Sus scrofa DDX56 – ATP-dependent RNA helicase

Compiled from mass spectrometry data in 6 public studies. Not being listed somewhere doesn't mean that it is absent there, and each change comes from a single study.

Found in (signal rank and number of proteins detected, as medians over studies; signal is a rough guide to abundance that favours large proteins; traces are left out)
* pancreatic ductal organoids	no. 1600 of 8300 (1 study)
* pancreas	no. 1900 of 6500 (2 studies, 910 to 2900)
* duodenum	no. 2100 of 3500 (1 study)
* anterior pituitary cells	no. 3300 of 6400 (1 study)
* liver	no. 3700 of 5600 (1 study)